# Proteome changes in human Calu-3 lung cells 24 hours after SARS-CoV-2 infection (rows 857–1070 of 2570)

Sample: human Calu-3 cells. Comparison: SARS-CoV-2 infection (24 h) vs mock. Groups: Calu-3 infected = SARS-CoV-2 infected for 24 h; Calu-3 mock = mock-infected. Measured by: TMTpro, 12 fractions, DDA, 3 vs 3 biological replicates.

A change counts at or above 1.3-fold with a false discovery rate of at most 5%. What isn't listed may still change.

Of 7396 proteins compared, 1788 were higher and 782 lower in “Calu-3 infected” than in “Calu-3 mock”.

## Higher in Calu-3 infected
• ATXN10 Ataxin-10 | 1.7x, 3/3 agree
• IGBP1 Immunoglobulin-binding protein 1 | 1.7x, 3/3 agree
• PEA15 Astrocytic phosphoprotein PEA-15 | 1.7x, 3/3 agree
• ARHGAP18 Rho GTPase-activating protein 18 | 1.7x, 3/3 agree
• SPAG9 C-Jun-amino-terminal kinase-interacting protein 4 | 1.7x, 3/3 agree
• USP14 Ubiquitin carboxyl-terminal hydrolase 14 | 1.7x, 3/3 agree
• IPO4 Importin-4 | 1.7x, 3/3 agree
• FKBP4 Peptidyl-prolyl cis-trans isomerase FKBP4 | 1.7x, 3/3 agree
• PCMT1 Protein-L-isoaspartate(D-aspartate) O-methyltransferase | 1.7x, 3/3 agree
• HSPA4 Heat shock 70 kDa protein 4 | 1.7x, 3/3 agree
• RPE Ribulose-phosphate 3-epimerase | 1.7x, 3/3 agree
• MAN2C1 Alpha-mannosidase 2C1 | 1.7x, 3/3 agree
• CFAP298 Cilia- and flagella-associated protein 298 | 1.7x, 3/3 agree
• TMA7 Translation machinery-associated protein 7 | 1.7x, 3/3 agree
• SERPINB1 Leukocyte elastase inhibitor | 1.7x, 3/3 agree
• DIAPH2 Protein diaphanous homolog 2 | 1.7x, 3/3 agree
• INPP4B Inositol polyphosphate 4-phosphatase type II | 1.7x, 3/3 agree
• RAB3IP Rab-3A-interacting protein | 1.7x, 3/3 agree
• MINDY3 Ubiquitin carboxyl-terminal hydrolase MINDY-3 | 1.7x, 3/3 agree
• GBP2 Guanylate-binding protein 2 | 1.7x, 3/3 agree
• WASHC2C WASH complex subunit 2C | 1.7x, 3/3 agree
• DYNC1LI1 Cytoplasmic dynein 1 light intermediate chain 1 | 1.7x, 3/3 agree
• AKT1 RAC-alpha serine/threonine-protein kinase | 1.7x, 3/3 agree
• ANXA11 Annexin A11 | 1.7x, 3/3 agree
• PDAP1 28 kDa heat- and acid-stable phosphoprotein | 1.7x, 3/3 agree
• RAN GTP-binding nuclear protein Ran | 1.7x, 3/3 agree
• UBFD1 Ubiquitin domain-containing protein UBFD1 | 1.7x, 3/3 agree
• USP4 Ubiquitin carboxyl-terminal hydrolase 4 | 1.7x, 3/3 agree
• PBK Lymphokine-activated killer T-cell-originated protein kinase | 1.7x, 3/3 agree
• NBEA Neurobeachin | 1.7x, 3/3 agree
• THOP1 Thimet oligopeptidase | 1.7x, 3/3 agree
• EIF4EBP1 Eukaryotic translation initiation factor 4E-binding protein 1 | 1.7x, 3/3 agree
• LGALS1 Galectin-1 | 1.7x, 3/3 agree
• PNP Purine nucleoside phosphorylase | 1.7x, 3/3 agree
• TBCD Tubulin-specific chaperone D | 1.7x, 3/3 agree
• ITPA Inosine triphosphate pyrophosphatase | 1.7x, 3/3 agree
• GDA Guanine deaminase | 1.7x, 3/3 agree
• MAT2A S-adenosylmethionine synthase isoform type-2 | 1.7x, 3/3 agree
• SUGT1 Protein SGT1 homolog | 1.7x, 3/3 agree
• APEX1 DNA repair nuclease/redox regulator APEX1 | 1.7x, 3/3 agree
• PELO Protein pelota homolog | 1.7x, 3/3 agree
• GSPT2 Eukaryotic peptide chain release factor GTP-binding subunit ERF3B | 1.7x, 3/3 agree
• NECAP2 Adaptin ear-binding coat-associated protein 2 | 1.7x, 3/3 agree
• IQGAP1 Ras GTPase-activating-like protein IQGAP1 | 1.7x, 3/3 agree
• DCK Deoxycytidine kinase | 1.7x, 3/3 agree
• ARMC6 Armadillo repeat-containing protein 6 | 1.7x, 3/3 agree
• PPAT Amidophosphoribosyltransferase | 1.7x, 3/3 agree
• MLKL Mixed lineage kinase domain-like protein | 1.7x, 3/3 agree
• INPP1 Inositol polyphosphate 1-phosphatase | 1.7x, 3/3 agree
• HPF1 Histone PARylation factor 1 | 1.7x, 3/3 agree
• SWAP70 Switch-associated protein 70 | 1.7x, 3/3 agree
• CCDC25 Coiled-coil domain-containing protein 25 | 1.7x, 3/3 agree
• SGTA Small glutamine-rich tetratricopeptide repeat-containing protein alpha | 1.7x, 3/3 agree
• UBE2V1 Ubiquitin-conjugating enzyme E2 variant 1 | 1.7x, 3/3 agree
• NRDC Nardilysin | 1.7x, 3/3 agree
• CCS Copper chaperone for superoxide dismutase | 1.7x, 3/3 agree
• EML4 Echinoderm microtubule-associated protein-like 4 | 1.7x, 3/3 agree
• TNFAIP2 Tumor necrosis factor alpha-induced protein 2 | 1.7x, 3/3 agree
• ANXA7 Annexin A7 | 1.7x, 3/3 agree
• ACAP2 Arf-GAP with coiled-coil, ANK repeat and PH domain-containing protein 2 | 1.7x, 3/3 agree
• AARS1 Alanine--tRNA ligase, cytoplasmic | 1.7x, 3/3 agree
• SORD Sorbitol dehydrogenase | 1.7x, 3/3 agree
• XPNPEP1 Xaa-Pro aminopeptidase 1 | 1.7x, 3/3 agree
• METTL5 rRNA N(6)-adenosine-methyltransferase METTL5 | 1.7x, 3/3 agree
• VPS29 Vacuolar protein sorting-associated protein 29 | 1.7x, 3/3 agree
• WDR35 WD repeat-containing protein 35 | 1.7x, 3/3 agree
• CRIP1 Cysteine-rich protein 1 | 1.7x, 3/3 agree
• ARCN1 Coatomer subunit delta | 1.7x, 3/3 agree
• STIP1 Stress-induced-phosphoprotein 1 | 1.7x, 3/3 agree
• PPP2R2A Serine/threonine-protein phosphatase 2A 55 kDa regulatory subunit B alpha isoform | 1.7x, 3/3 agree
• TAOK3 Serine/threonine-protein kinase TAO3 | 1.7x, 3/3 agree
• TRIM21 E3 ubiquitin-protein ligase TRIM21 | 1.7x, 3/3 agree
• RAD23A UV excision repair protein RAD23 homolog A | 1.7x, 3/3 agree
• SNCG Gamma-synuclein | 1.7x, 3/3 agree
• NSFL1C NSFL1 cofactor p47 | 1.7x, 3/3 agree
• EIF4A1 Eukaryotic initiation factor 4A-I | 1.7x, 3/3 agree
• TATDN1 Deoxyribonuclease TATDN1 | 1.7x, 3/3 agree
• EIF2B1 Translation initiation factor eIF2B subunit alpha | 1.7x, 3/3 agree
• PIK3CB Phosphatidylinositol 4,5-bisphosphate 3-kinase catalytic subunit beta isoform | 1.7x, 3/3 agree
• TOMM34 Mitochondrial import receptor subunit TOM34 | 1.7x, 3/3 agree
• PSAT1 Phosphoserine aminotransferase | 1.7x, 3/3 agree
• CFAP36 Cilia- and flagella-associated protein 36 | 1.7x, 3/3 agree
• CHM Rab proteins geranylgeranyltransferase component A 1 | 1.7x, 3/3 agree
• RAP1GDS1 Rap1 GTPase-GDP dissociation stimulator 1 | 1.7x, 3/3 agree
• FHL2 Four and a half LIM domains protein 2 | 1.7x, 3/3 agree
• NRBP1 Nuclear receptor-binding protein | 1.7x, 3/3 agree
• HS1BP3 HCLS1-binding protein 3 | 1.7x, 3/3 agree
• DHFR Dihydrofolate reductase | 1.7x, 3/3 agree
• FHL3 Four and a half LIM domains protein 3 | 1.7x, 3/3 agree
• PRKD1 Serine/threonine-protein kinase D1 | 1.7x, 3/3 agree
• HAUS2 HAUS augmin-like complex subunit 2 | 1.7x, 3/3 agree
• ARF1 ADP-ribosylation factor 1 | 1.7x, 3/3 agree
• MIEN1 Migration and invasion enhancer 1 | 1.7x, 3/3 agree
• EIF4H Eukaryotic translation initiation factor 4H | 1.7x, 3/3 agree
• NLRP2 NACHT, LRR and PYD domains-containing protein 2 | 1.7x, 3/3 agree
• ATG3 Ubiquitin-like-conjugating enzyme ATG3 | 1.7x, 3/3 agree
• HSPA1B Heat shock 70 kDa protein 1B | 1.7x, 3/3 agree
• ELP6 Elongator complex protein 6 | 1.7x, 3/3 agree
• CA13 Carbonic anhydrase 13 | 1.7x, 3/3 agree
• TRADD Tumor necrosis factor receptor type 1-associated DEATH domain protein | 1.7x, 3/3 agree
• OXR1 Oxidation resistance protein 1 | 1.7x, 3/3 agree
• NLRP7 NACHT, LRR and PYD domains-containing protein 7 | 1.7x, 3/3 agree
• BLVRB Flavin reductase (NADPH) | 1.7x, 3/3 agree
• NT5C3B 7-methylguanosine phosphate-specific 5'-nucleotidase | 1.7x, 3/3 agree
• ENAH Protein enabled homolog | 1.7x, 3/3 agree
• GNPNAT1 Glucosamine 6-phosphate N-acetyltransferase | 1.7x, 3/3 agree
• PRKD2 Serine/threonine-protein kinase D2 | 1.7x, 3/3 agree

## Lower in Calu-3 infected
• TMEM179B Transmembrane protein 179B | 1.4x, 3/3 agree
• SLC35F6 Solute carrier family 35 member F6 | 1.4x, 3/3 agree
• FAM136A Protein FAM136A | 1.4x, 3/3 agree
• RUNDC1 RUN domain-containing protein 1 | 1.4x, 3/3 agree
• PLEC Plectin | 1.4x, 3/3 agree
• STARD7 StAR-related lipid transfer protein 7, mitochondrial | 1.4x, 3/3 agree
• GNS N-acetylglucosamine-6-sulfatase | 1.4x, 3/3 agree
• LTBR Tumor necrosis factor receptor superfamily member 3 | 1.4x, 3/3 agree
• PEDS1 Plasmanylethanolamine desaturase 1 | 1.4x, 3/3 agree
• FPGS Folylpolyglutamate synthase, mitochondrial | 1.4x, 3/3 agree
• NDUFB5 NADH dehydrogenase [ubiquinone] 1 beta subcomplex subunit 5, mitochondrial | 1.4x, 3/3 agree
• POM121C Nuclear envelope pore membrane protein POM 121C | 1.4x, 3/3 agree
• OCC1 Overexpressed in colon carcinoma 1 protein | 1.4x, 3/3 agree
• MRPL47 Large ribosomal subunit protein uL29m | 1.4x, 3/3 agree
• TMEM164 Transmembrane protein 164 | 1.4x, 3/3 agree
• SMU1 WD40 repeat-containing protein SMU1 | 1.4x, 3/3 agree
• HMG20B SWI/SNF-related matrix-associated actin-dependent regulator of chromatin subfamily E member 1-related | 1.4x, 3/3 agree
• PHC2 Polyhomeotic-like protein 2 | 1.4x, 3/3 agree
• UBN1 Ubinuclein-1 | 1.4x, 3/3 agree
• FAT1 Protocadherin Fat 1 | 1.4x, 3/3 agree
• PYCR1 Pyrroline-5-carboxylate reductase 1, mitochondrial | 1.4x, 3/3 agree
• FCF1 rRNA-processing protein FCF1 homolog | 1.4x, 3/3 agree
• RTKN2 Rhotekin-2 | 1.4x, 3/3 agree
• BCAP29 B-cell receptor-associated protein 29 | 1.4x, 3/3 agree
• JMJD1C Probable JmjC domain-containing histone demethylation protein 2C | 1.4x, 3/3 agree
• EPCAM Epithelial cell adhesion molecule | 1.4x, 3/3 agree
• ALCAM CD166 antigen | 1.4x, 3/3 agree
• FAM135A Protein FAM135A | 1.4x, 3/3 agree
• RFWD3 E3 ubiquitin-protein ligase RFWD3 | 1.4x, 3/3 agree
• DDX27 Probable ATP-dependent RNA helicase DDX27 | 1.4x, 3/3 agree
• SCARB1 Scavenger receptor class B member 1 | 1.4x, 3/3 agree
• BACH1 Transcription regulator protein BACH1 | 1.4x, 3/3 agree
• SDHAF3 Succinate dehydrogenase assembly factor 3, mitochondrial | 1.4x, 3/3 agree
• TGFBR1 TGF-beta receptor type-1 | 1.4x, 3/3 agree
• ZNF66 Zinc finger protein 66 | 1.4x, 3/3 agree
• SSR3 Translocon-associated protein subunit gamma | 1.4x, 3/3 agree
• ZNF281 Zinc finger protein 281 | 1.4x, 3/3 agree
• TMEM259 Membralin | 1.4x, 3/3 agree
• GPAA1 GPI-anchor transamidase component GPAA1 | 1.4x, 3/3 agree
• RAB11FIP1 Rab11 family-interacting protein 1 | 1.4x, 3/3 agree
• RTL8A Retrotransposon Gag-like protein 8A | 1.4x, 3/3 agree
• CARD19 Caspase recruitment domain-containing protein 19 | 1.4x, 3/3 agree
• UBE2J2 Ubiquitin-conjugating enzyme E2 J2 | 1.4x, 3/3 agree
• BRD2 Bromodomain-containing protein 2 | 1.4x, 3/3 agree
• PEX13 Peroxisomal membrane protein PEX13 | 1.4x, 3/3 agree
• EDEM2 ER degradation-enhancing alpha-mannosidase-like protein 2 | 1.4x, 3/3 agree
• VKORC1 Vitamin K epoxide reductase complex subunit 1 | 1.4x, 3/3 agree
• CDH3 Cadherin-3 | 1.4x, 3/3 agree
• SIX5 Homeobox protein SIX5 | 1.4x, 3/3 agree
• SRD5A3 Polyprenal reductase | 1.4x, 3/3 agree
• LIPA Lysosomal acid lipase/cholesteryl ester hydrolase | 1.4x, 3/3 agree
• TMEM126B Complex I assembly factor TMEM126B, mitochondrial | 1.4x, 3/3 agree
• TMEM63A Mechanosensitive cation channel TMEM63A | 1.4x, 3/3 agree
• RAC1 Ras-related C3 botulinum toxin substrate 1 | 1.4x, 3/3 agree
• SEMA5A Semaphorin-5A | 1.4x, 3/3 agree
• ZNF609 Zinc finger protein 609 | 1.4x, 3/3 agree
• CLCN5 H(+)/Cl(-) exchange transporter 5 | 1.4x, 3/3 agree
• SEC61A1 Protein transport protein Sec61 subunit alpha isoform 1 | 1.4x, 3/3 agree
• TMEM131L Transmembrane protein 131-like | 1.4x, 3/3 agree
• KANSL3 KAT8 regulatory NSL complex subunit 3 | 1.4x, 3/3 agree
• CD81 CD81 antigen | 1.4x, 3/3 agree
• SGCE Epsilon-sarcoglycan | 1.4x, 3/3 agree
• LRRC41 Leucine-rich repeat-containing protein 41 | 1.4x, 3/3 agree
• UXS1 UDP-glucuronic acid decarboxylase 1 | 1.4x, 3/3 agree
• ABT1 Activator of basal transcription 1 | 1.4x, 3/3 agree
• AEBP2 Zinc finger protein AEBP2 | 1.4x, 3/3 agree
• PPIC Peptidyl-prolyl cis-trans isomerase C | 1.4x, 3/3 agree
• F11R Junctional adhesion molecule A | 1.4x, 3/3 agree
• FAM234A Protein FAM234A | 1.4x, 3/3 agree
• TBRG4 FAST kinase domain-containing protein 4 | 1.4x, 3/3 agree
• CTSZ Cathepsin Z | 1.4x, 3/3 agree
• NIFK MKI67 FHA domain-interacting nucleolar phosphoprotein | 1.4x, 3/3 agree
• CDCA2 Cell division cycle-associated protein 2 | 1.4x, 3/3 agree
• UGT8 2-hydroxyacylsphingosine 1-beta-galactosyltransferase | 1.4x, 3/3 agree
• H2AZ2 Histone H2A.V | 1.4x, 3/3 agree
• MSL3B MSL complex subunit 3B | 1.4x, 3/3 agree
• RNASET2 Ribonuclease T2 | 1.4x, 3/3 agree
• YIPF4 Protein YIPF4 | 1.4x, 3/3 agree
• DHX37 Probable ATP-dependent RNA helicase DHX37 | 1.4x, 3/3 agree
• BCOR BCL-6 corepressor | 1.4x, 3/3 agree
• NT5DC2 5'-nucleotidase domain-containing protein 2 | 1.4x, 3/3 agree
• SEC61B Protein transport protein Sec61 subunit beta | 1.4x, 3/3 agree
• GJA1 Gap junction alpha-1 protein | 1.4x, 3/3 agree
• IDS Iduronate 2-sulfatase | 1.4x, 3/3 agree
• TMEM214 Transmembrane protein 214 | 1.4x, 3/3 agree
• TMUB2 Transmembrane and ubiquitin-like domain-containing protein 2 | 1.4x, 3/3 agree
• TERF1 Telomeric repeat-binding factor 1 | 1.4x, 3/3 agree
• LAMP1 Lysosome-associated membrane glycoprotein 1 | 1.4x, 3/3 agree
• DAP3 Small ribosomal subunit protein mS29 | 1.4x, 3/3 agree
• ZNF444 Zinc finger protein 444 | 1.4x, 3/3 agree
• GRAMD1A Protein Aster-A | 1.4x, 3/3 agree
• TBC1D8 TBC1 domain family member 8 | 1.4x, 3/3 agree
• PTDSS1 Phosphatidylserine synthase 1 | 1.4x, 3/3 agree
• TOMM20 Mitochondrial import receptor subunit TOM20 homolog | 1.4x, 3/3 agree
• ZNF761 Zinc finger protein 761 | 1.4x, 3/3 agree
• BCKDK Branched-chain alpha-ketoacid dehydrogenase kinase | 1.4x, 3/3 agree
• B3GAT3 Galactosylgalactosylxylosylprotein 3-beta-glucuronosyltransferase 3 | 1.4x, 3/3 agree
• SCAF1 Splicing factor, arginine/serine-rich 19 | 1.4x, 3/3 agree
• BRPF3 Bromodomain and PHD finger-containing protein 3 | 1.4x, 3/3 agree
• SLC35B2 Adenosine 3'-phospho 5'-phosphosulfate transporter 1 | 1.4x, 3/3 agree
• ZNHIT3 Zinc finger HIT domain-containing protein 3 | 1.4x, 3/3 agree
• GPATCH8 G patch domain-containing protein 8 | 1.4x, 3/3 agree
• NDUFB3 NADH dehydrogenase [ubiquinone] 1 beta subcomplex subunit 3 | 1.4x, 3/3 agree
• CD151 CD151 antigen | 1.4x, 3/3 agree
• PHF8 Histone lysine demethylase PHF8 | 1.4x, 3/3 agree
• HSPA13 Heat shock 70 kDa protein 13 | 1.4x, 3/3 agree
• RIF1 Telomere-associated protein RIF1 | 1.4x, 3/3 agree